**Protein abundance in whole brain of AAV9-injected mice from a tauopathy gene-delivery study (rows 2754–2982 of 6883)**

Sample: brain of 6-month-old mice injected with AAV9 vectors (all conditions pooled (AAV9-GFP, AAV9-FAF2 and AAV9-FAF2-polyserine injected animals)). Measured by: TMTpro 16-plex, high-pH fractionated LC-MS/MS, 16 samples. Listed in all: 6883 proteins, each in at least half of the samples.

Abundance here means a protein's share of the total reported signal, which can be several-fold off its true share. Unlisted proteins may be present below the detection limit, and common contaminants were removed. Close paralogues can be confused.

| Rank | Gene | Protein id | Description | Abundance (ppm) |
| --- | --- | --- | --- | --- |
| 2754 | Emd | O08579 | Emerin | 78 |
| 2755 | Usp31 | E9Q6Y8 | ubiquitinyl hydrolase 1 | 78 |
| 2756 | Psma2 | P49722 | Proteasome subunit alpha type-2 | 78 |
| 2757 | Stx7 | O70439 | Syntaxin-7 | 78 |
| 2758 | Jph3 | Q9ET77 | Junctophilin-3 | 78 |
| 2759 | Ddah2 | Q99LD8 | Putative hydrolase DDAH2 | 78 |
| 2760 | Dmwd | Q08274 | Dystrophia myotonica WD repeat-containing protein | 78 |
| 2761 | Reep1 | Q8BGH4 | Receptor expression-enhancing protein 1 | 78 |
| 2762 | Cpt1c | Q8BGD5 | Palmitoyl thioesterase CPT1C | 78 |
| 2763 | Negr1 | Q80Z24 | Neuronal growth regulator 1 | 77 |
| 2764 | Gprasp1 | Q5U4C1 | G-protein coupled receptor-associated sorting protein 1 | 77 |
| 2765 | Eif2b4 | Q61749 | Translation initiation factor eIF2B subunit delta | 77 |
| 2766 | Slc7a5 | Q9Z127 | Large neutral amino acids transporter small subunit 1 | 77 |
| 2767 | Prrt2 | E9PUL5 | Proline-rich transmembrane protein 2 | 77 |
| 2768 | Psd | Q5DTT2 | PH and SEC7 domain-containing protein 1 | 77 |
| 2769 | Hbs1l | Q69ZS7 | HBS1-like protein | 77 |
| 2770 | Gpcpd1 | Q8C0L9 | Glycerophosphocholine phosphodiesterase GPCPD1 | 77 |
| 2771 | Rabgap1l | A6H6A9 | Rab GTPase-activating protein 1-like | 77 |
| 2772 | Kcna1 | P16388 | Potassium voltage-gated channel subfamily A member 1 | 77 |
| 2773 | Emc2 | Q9CRD2 | ER membrane protein complex subunit 2 | 77 |
| 2774 | Trappc1 | Q5NCF2 | Trafficking protein particle complex subunit 1 | 77 |
| 2775 | Wasl | Q91YD9 | Actin nucleation-promoting factor WASL | 77 |
| 2776 | Rcan1 | Q9JHG6 | Calcipressin-1 | 77 |
| 2777 | Fbxl16 | A2RT62 | F-box/LRR-repeat protein 16 | 77 |
| 2778 | Prkcsh | O08795 | Glucosidase 2 subunit beta | 77 |
| 2779 | Ube2d3/Ube2d2b | P61079 | Ubiquitin-conjugating enzyme E2 D3 | 76 |
| 2780 | Cuedc2 | Q9CXX9 | CUE domain-containing protein 2 | 76 |
| 2781 | Ube2h | P62257 | Ubiquitin-conjugating enzyme E2 H | 76 |
| 2782 | Denr | Q9CQJ6 | Density-regulated protein | 76 |
| 2783 | Dhdh | Q9DBB8 | Trans-1,2-dihydrobenzene-1,2-diol dehydrogenase | 76 |
| 2784 | Rps23 | P62267 | Small ribosomal subunit protein uS12 | 76 |
| 2785 | Ddhd2 | Q80Y98 | Triacylglycerol hydrolase DDHD2 | 76 |
| 2786 | Ap3b1 | Q9Z1T1 | AP-3 complex subunit beta-1 | 76 |
| 2787 | Aplp1 | Q03157 | Amyloid beta precursor like protein 1 | 76 |
| 2788 | Gtpbp1 | O08582 | GTP-binding protein 1 | 76 |
| 2789 | Sqor | Q9R112 | Sulfide:quinone oxidoreductase, mitochondrial | 76 |
| 2790 | Tpd52 | Q62393 | Tumor protein D52 | 76 |
| 2791 | Mrps5 | Q99N87 | Small ribosomal subunit protein uS5m | 76 |
| 2792 | Dpp8 | Q80YA7 | Dipeptidyl peptidase 8 | 76 |
| 2793 | U2surp | Q6NV83 | U2 snRNP-associated SURP motif-containing protein | 76 |
| 2794 | Ctps2 | P70303 | CTP synthase 2 | 76 |
| 2795 | Cep76 | Q0VEJ0 | Centrosomal protein of 76 kDa | 76 |
| 2796 | Sult4a1 | P63046 | Sulfotransferase 4A1 | 76 |
| 2797 | Tacc2 | Q9JJG0 | Transforming acidic coiled-coil-containing protein 2 | 76 |
| 2798 | Vps25 | Q9CQ80 | Vacuolar protein-sorting-associated protein 25 | 76 |
| 2799 | Chp1 | P61022 | Calcineurin B homologous protein 1 | 76 |
| 2800 | Lpgat1 | Q91YX5 | Acyl-CoA:lysophosphatidylglycerol acyltransferase 1 | 76 |
| 2801 | Guk1 | Q64520 | Guanylate kinase | 76 |
| 2802 | Aamdc | Q8R0P4 | Mth938 domain-containing protein | 76 |
| 2803 | Vcam1 | P29533 | Vascular cell adhesion protein 1 | 76 |
| 2804 | Nans | Q99J77 | N-acetylneuraminate-9-phosphate synthase | 76 |
| 2805 | Frmd4a | Q8BIE6 | FERM domain-containing protein 4A | 76 |
| 2806 | Tm9sf3 | Q9ET30 | Transmembrane 9 superfamily member 3 | 76 |
| 2807 | Mtx3 | D3YTP3 | Metaxin | 75 |
| 2808 | Rpl37a | P61514 | Large ribosomal subunit protein eL43 | 75 |
| 2809 | Fam131b | Q3TY60 | Protein FAM131B | 75 |
| 2810 | Tuba8 | Q9JJZ2 | Tubulin alpha-8 chain | 75 |
| 2811 | Cracd | Q5PR69 | Capping protein-inhibiting regulator of actin dynamics | 75 |
| 2812 | Rftn2 | Q8CHX7 | Raftlin-2 | 75 |
| 2813 | Sdc4 | O35988 | Syndecan-4 | 75 |
| 2814 | Cd2ap | Q9JLQ0 | CD2-associated protein | 75 |
| 2815 | Asph | Q8BSY0 | Aspartyl/asparaginyl beta-hydroxylase | 75 |
| 2816 | Psmb7 | P70195 | Proteasome subunit beta type-7 | 75 |
| 2817 | Sarm1 | Q6PDS3 | NAD(+) hydrolase SARM1 | 75 |
| 2818 | Chga | P26339 | Chromogranin-A | 75 |
| 2819 | Son | Q9QX47 | Protein SON | 75 |
| 2820 | Setd3 | Q91WC0 | Actin-histidine N-methyltransferase | 75 |
| 2821 | Pick1 | Q62083 | PRKCA-binding protein | 75 |
| 2822 | Wwox | Q91WL8 | WW domain-containing oxidoreductase | 75 |
| 2823 | Nit2 | Q9JHW2 | Omega-amidase NIT2 | 75 |
| 2824 | Dgkh | D3YXJ0 | Diacylglycerol kinase eta | 75 |
| 2825 | Zranb2 | Q9R020 | Zinc finger Ran-binding domain-containing protein 2 | 75 |
| 2826 | Kyat3 | Q71RI9 | Kynurenine--oxoglutarate transaminase 3 | 75 |
| 2827 | Chmp2b | Q8BJF9 | Charged multivesicular body protein 2b | 75 |
| 2828 | Ate1 | Q9Z2A5 | Arginyl-tRNA--protein transferase 1 | 75 |
| 2829 | Bcam | Q9R069 | Basal cell adhesion molecule | 75 |
| 2830 | Pde12 | Q3TIU4 | 2',5'-phosphodiesterase 12 | 75 |
| 2831 | Ltn1 | Q6A009 | E3 ubiquitin-protein ligase listerin | 75 |
| 2832 | Edf1 | Q9JMG1 | Endothelial differentiation-related factor 1 | 74 |
| 2833 | Man2c1 | Q91W89 | Alpha-mannosidase 2C1 | 74 |
| 2834 | Ube3c | Q80U95 | Ubiquitin-protein ligase E3C | 74 |
| 2835 | Sdr39u1 | Q5M8N4 | Epimerase family protein SDR39U1 | 74 |
| 2836 | Mpdz | Q8VBX6 | Multiple PDZ domain protein | 74 |
| 2837 | Mtnd5 | P03921 | NADH-ubiquinone oxidoreductase chain 5 | 74 |
| 2838 | Ero1a | Q8R180 | ERO1-like protein alpha | 74 |
| 2839 | Gbe1 | Q9D6Y9 | 1,4-alpha-glucan-branching enzyme | 74 |
| 2840 | Igf1r | Q60751 | Insulin-like growth factor 1 receptor | 74 |
| 2841 | Rad23a | P54726 | UV excision repair protein RAD23 homolog A | 74 |
| 2842 | Serpine2 | Q07235 | Glia-derived nexin | 74 |
| 2843 | Ap3s1 | Q9DCR2 | AP-3 complex subunit sigma-1 | 74 |
| 2844 | Sema4a | Q62178 | Semaphorin-4A | 74 |
| 2845 | Rab23 | P35288 | Ras-related protein Rab-23 | 74 |
| 2846 | Prkag1 | O54950 | 5'-AMP-activated protein kinase subunit gamma-1 | 74 |
| 2847 | Wdr45b | Q9CR39 | WD repeat domain phosphoinositide-interacting protein 3 | 74 |
| 2848 | Lrsam1 | Q80ZI6 | E3 ubiquitin-protein ligase LRSAM1 | 74 |
| 2849 | Atg3 | Q9CPX6 | Ubiquitin-like-conjugating enzyme ATG3 | 74 |
| 2850 | Lars2 | Q8VDC0 | Probable leucine--tRNA ligase, mitochondrial | 74 |
| 2851 | Mtnd1 | P03888 | NADH-ubiquinone oxidoreductase chain 1 | 74 |
| 2852 | Htra2 | Q9JIY5 | Serine protease HTRA2, mitochondrial | 74 |
| 2853 | Hapln4 | Q80WM4 | Hyaluronan and proteoglycan link protein 4 | 74 |
| 2854 | Ccdc127 | Q3TC33 | Coiled-coil domain-containing protein 127 | 74 |
| 2855 | Sdf4 | Q61112 | 45 kDa calcium-binding protein | 74 |
| 2856 | Fez1 | Q8K0X8 | Fasciculation and elongation protein zeta-1 | 74 |
| 2857 | Itga6 | Q61739 | Integrin alpha-6 | 74 |
| 2858 | Scg5 | P12961 | Neuroendocrine protein 7B2 | 73 |
| 2859 | Stard10 | Q9JMD3 | START domain-containing protein 10 | 73 |
| 2860 | Lyn | P25911 | Tyrosine-protein kinase Lyn | 73 |
| 2861 | Thyn1 | Q91YJ3 | Thymocyte nuclear protein 1 | 73 |
| 2862 | Zer1 | Q80ZJ6 | Protein zer-1 homolog | 73 |
| 2863 | Ergic1 | Q9DC16 | Endoplasmic reticulum-Golgi intermediate compartment protein 1 | 73 |
| 2864 | Nek9 | Q8K1R7 | Serine/threonine-protein kinase Nek9 | 73 |
| 2865 | Csnk1e | Q9JMK2 | Casein kinase I isoform epsilon | 73 |
| 2866 | Prpf31 | Q8CCF0 | U4/U6 small nuclear ribonucleoprotein Prp31 | 73 |
| 2867 | Pum1 | Q80U78 | Pumilio homolog 1 | 73 |
| 2868 | Tmcc1 | Q69ZZ6 | Transmembrane and coiled-coil domains protein 1 | 73 |
| 2869 | Hccs | P53702 | Holocytochrome c-type synthase | 73 |
| 2870 | Slc25a46 | Q9CQS4 | Mitochondrial outer membrane protein SLC25A46 | 73 |
| 2871 | Anapc1 | P53995 | Anaphase-promoting complex subunit 1 | 73 |
| 2872 | Trappc6b | Q9D289 | Trafficking protein particle complex subunit 6B | 73 |
| 2873 | Avl9 | Q80U56 | Late secretory pathway protein AVL9 homolog | 73 |
| 2874 | Ncoa7 | Q6DFV7 | Nuclear receptor coactivator 7 | 73 |
| 2875 | Idi1 | P58044 | Isopentenyl-diphosphate Delta-isomerase 1 | 73 |
| 2876 | Nhlrc2 | Q8BZW8 | NHL repeat-containing protein 2 | 73 |
| 2877 | Erbin | Q80TH2 | Erbin | 73 |
| 2878 | Iqcb1 | Q8BP00 | IQ calmodulin-binding motif-containing protein 1 | 73 |
| 2879 | Tbcc | Q8VCN9 | Tubulin-specific chaperone C | 73 |
| 2880 | Acaa1a | Q921H8 | 3-ketoacyl-CoA thiolase A, peroxisomal | 73 |
| 2881 | Nudt11/Nudt10 | P0C028 | Diphosphoinositol polyphosphate phosphohydrolase 3-beta | 73 |
| 2882 | Rpl37 | Q9D823 | Large ribosomal subunit protein eL37 | 73 |
| 2883 | Nav1 | Q8CH77 | Neuron navigator 1 | 73 |
| 2884 | Cdc16 | Q8R349 | Cell division cycle protein 16 homolog | 73 |
| 2885 | Hsdl1 | Q8BTX9 | Inactive hydroxysteroid dehydrogenase-like protein 1 | 72 |
| 2886 | Ptbp1 | P17225 | Polypyrimidine tract-binding protein 1 | 72 |
| 2887 | Tax1bp1 | Q3UKC1 | Tax1-binding protein 1 homolog | 72 |
| 2888 | Prkar1b | P12849 | cAMP-dependent protein kinase type I-beta regulatory subunit | 72 |
| 2889 | Armc1 | Q9D7A8 | Armadillo repeat-containing protein 1 | 72 |
| 2890 | Hnrnph3 | D3Z3N4 | Heterogeneous nuclear ribonucleoprotein H3 | 72 |
| 2891 | Vps26a | P40336 | Vacuolar protein sorting-associated protein 26A | 72 |
| 2892 | Rsu1 | Q01730 | Ras suppressor protein 1 | 72 |
| 2893 | Fam210a | Q8BGY7 | Protein FAM210A | 72 |
| 2894 | Gfra2 | O08842 | GDNF family receptor alpha-2 | 72 |
| 2895 | Cfap36 | Q8C6E0 | Cilia- and flagella-associated protein 36 | 72 |
| 2896 | Syngr3 | Q8R191 | Synaptogyrin-3 | 72 |
| 2897 | Tmem163 | Q8C996 | Transmembrane protein 163 | 72 |
| 2898 | Mdga2 | P60755 | MAM domain-containing glycosylphosphatidylinositol anchor protein 2 | 72 |
| 2899 | Sdk2 | Q6V4S5 | Protein sidekick-2 | 72 |
| 2900 | Fmo1 | P50285 | Flavin-containing monooxygenase 1 | 72 |
| 2901 | Faf1 | P54731 | FAS-associated factor 1 | 72 |
| 2902 | Ralbp1 | Q62172 | RalA-binding protein 1 | 72 |
| 2903 | Kgd4 | Q9CQX8 | Alpha-ketoglutarate dehydrogenase component 4 | 72 |
| 2904 | Ranbp3 | Q9CT10 | Ran-binding protein 3 | 72 |
| 2905 | Ddhd1 | Q80YA3 | Phospholipase DDHD1 | 72 |
| 2906 | Tial1 | P70318 | Nucleolysin TIAR | 72 |
| 2907 | Aftph | Q80WT5 | Aftiphilin | 72 |
| 2908 | Gatm | Q9D964 | Glycine amidinotransferase, mitochondrial | 72 |
| 2909 | Nasp | Q99MD9 | Nuclear autoantigenic sperm protein | 71 |
| 2910 | Rab9a | Q9R0M6 | Ras-related protein Rab-9A | 71 |
| 2911 | Slc12a6 | Q924N4 | Solute carrier family 12 member 6 | 71 |
| 2912 | Eno3 | P21550 | Beta-enolase | 71 |
| 2913 | Akr1e2 | Q9DCT1 | 1,5-anhydro-D-fructose reductase | 71 |
| 2914 | Capns1 | O88456 | Calpain small subunit 1 | 71 |
| 2915 | Ipcef1 | Q5DU31 | Interactor protein for cytohesin exchange factors 1 | 71 |
| 2916 | Bmpr2 | O35607 | Bone morphogenetic protein receptor type-2 | 71 |
| 2917 | Crtc1 | Q68ED7 | CREB-regulated transcription coactivator 1 | 71 |
| 2918 | Slc22a23 | Q3UHH2 | Solute carrier family 22 member 23 | 71 |
| 2919 | Ssr3 | Q9DCF9 | Translocon-associated protein subunit gamma | 71 |
| 2920 | Elp4 | Q9ER73 | Elongator complex protein 4 | 71 |
| 2921 | Srpra | Q9DBG7 | Signal recognition particle receptor subunit alpha | 71 |
| 2922 | Cntnap4 | Q99P47 | Contactin-associated protein-like 4 | 71 |
| 2923 | Mmab | Q9D273 | Corrinoid adenosyltransferase MMAB | 71 |
| 2924 | Chid1 | Q922Q9 | Chitinase domain-containing protein 1 | 71 |
| 2925 | Trappc2l | Q9JME7 | Trafficking protein particle complex subunit 2-like protein | 71 |
| 2926 | Ccdc91 | Q9D8L5 | Coiled-coil domain-containing protein 91 | 71 |
| 2927 | Slc14a1 | Q8VHL0 | Urea transporter 1 | 71 |
| 2928 | Ndufab1 | Q9CR21 | Acyl carrier protein, mitochondrial | 71 |
| 2929 | Rexo2 | Q9D8S4 | Oligoribonuclease, mitochondrial | 71 |
| 2930 | Cnr1 | P47746 | Cannabinoid receptor 1 | 71 |
| 2931 | Shtn1 | Q8K2Q9 | Shootin-1 | 71 |
| 2932 | Fam107b | Q3TGF2 | Protein FAM107B | 71 |
| 2933 | Tiam1 | Q60610 | Rho guanine nucleotide exchange factor TIAM1 | 71 |
| 2934 | Ptgds | O09114 | Prostaglandin-H2 D-isomerase | 70 |
| 2935 | Gnal | Q8CGK7 | Guanine nucleotide-binding protein G(olf) subunit alpha | 70 |
| 2936 | Rbfox3 | Q8BIF2 | RNA binding protein fox-1 homolog 3 | 70 |
| 2937 | Cspg5 | Q71M36 | Chondroitin sulfate proteoglycan 5 | 70 |
| 2938 | Pcbd1 | P61458 | Pterin-4-alpha-carbinolamine dehydratase | 70 |
| 2939 | Tmsb15l | Q8C0W0 | Thymosin beta | 70 |
| 2940 | Fabp7 | P51880 | Fatty acid-binding protein, brain | 70 |
| 2941 | Sgsm2 | Q80U12 | Small G protein signaling modulator 2 | 70 |
| 2942 | Acat2 | Q8CAY6 | Acetyl-CoA acetyltransferase, cytosolic | 70 |
| 2943 | Aip | O08915 | AH receptor-interacting protein | 70 |
| 2944 | Psap | Q61207 | Prosaposin | 70 |
| 2945 | Lmo7 | E9PYI7 | LIM domain only 7 | 70 |
| 2946 | Mia2 | H3BKL6 | Melanoma inhibitory activity protein 2 | 70 |
| 2947 | Sec16a | E9QAT4 | Protein transport protein Sec16A | 70 |
| 2948 | Tom1 | O88746 | Target of Myb1 membrane trafficking protein | 70 |
| 2949 | Gys1 | Q9Z1E4 | Glycogen [starch] synthase, muscle | 70 |
| 2950 | Jak1 | P52332 | Tyrosine-protein kinase JAK1 | 70 |
| 2951 | Gnb4 | P29387 | Guanine nucleotide-binding protein subunit beta-4 | 70 |
| 2952 | Tbck | Q8BM85 | TBC domain-containing protein kinase-like protein | 70 |
| 2953 | Dgki | D3YWQ0 | Diacylglycerol kinase iota | 70 |
| 2954 | Arih1 | Q9Z1K5 | E3 ubiquitin-protein ligase ARIH1 | 70 |
| 2955 | Ppp2r5b | Q6PD28 | Serine/threonine-protein phosphatase 2A 56 kDa regulatory subunit beta isoform | 70 |
| 2956 | Hnrnph2 | P70333 | Heterogeneous nuclear ribonucleoprotein H2 | 70 |
| 2957 | Acbd3 | Q8BMP6 | Golgi resident protein GCP60 | 69 |
| 2958 | Letmd1 | Q924L1 | LETM1 domain-containing protein 1 | 69 |
| 2959 | Kcnj16 | Q9Z307 | Inward rectifier potassium channel 16 | 69 |
| 2960 | Sema7a | Q9QUR8 | Semaphorin-7A | 69 |
| 2961 | Ppm1b | P36993 | Protein phosphatase 1B | 69 |
| 2962 | Itgb8 | Q0VBD0 | Integrin beta-8 | 69 |
| 2963 | Tmem132b | F7BAB2 | Transmembrane protein 132B | 69 |
| 2964 | Pgbd5 | D3YZI9 | PiggyBac transposable element-derived protein 5 | 69 |
| 2965 | Crip1 | P63254 | Cysteine-rich protein 1 | 69 |
| 2966 | Il1rap | Q61730 | Interleukin-1 receptor accessory protein | 69 |
| 2967 | Dpp9 | Q8BVG4 | Dipeptidyl peptidase 9 | 69 |
| 2968 | Etnppl | Q8BWU8 | Ethanolamine-phosphate phospho-lyase | 69 |
| 2969 | Hdhd3 | Q9CYW4 | Haloacid dehalogenase-like hydrolase domain-containing protein 3 | 69 |
| 2970 | Eif3f | Q9DCH4 | Eukaryotic translation initiation factor 3 subunit F | 69 |
| 2971 | Inpp5j | P59644 | Phosphatidylinositol 4,5-bisphosphate 5-phosphatase A | 69 |
| 2972 | Ghitm | Q91VC9 | Growth hormone-inducible transmembrane protein | 69 |
| 2973 | Smpd1 | Q04519 | Sphingomyelin phosphodiesterase | 69 |
| 2974 | Mtap | Q9CQ65 | S-methyl-5'-thioadenosine phosphorylase | 69 |
| 2975 | Mblac2 | Q8BL86 | Acyl-coenzyme A thioesterase MBLAC2 | 68 |
| 2976 | Tomm20 | Q9DCC8 | Mitochondrial import receptor subunit TOM20 homolog | 68 |
| 2977 | Cdh10 | P70408 | Cadherin-10 | 68 |
| 2978 | Ciapin1 | Q8WTY4 | Anamorsin | 68 |
| 2979 | Snap29 | Q9ERB0 | Synaptosomal-associated protein 29 | 68 |
| 2980 | Mpi | Q924M7 | Mannose-6-phosphate isomerase | 68 |
| 2981 | Osbpl2 | Q8BX94 | Oxysterol-binding protein-related protein 2 | 68 |
| 2982 | Timm29 | Q8BGX2 | Mitochondrial import inner membrane translocase subunit Tim29 | 68 |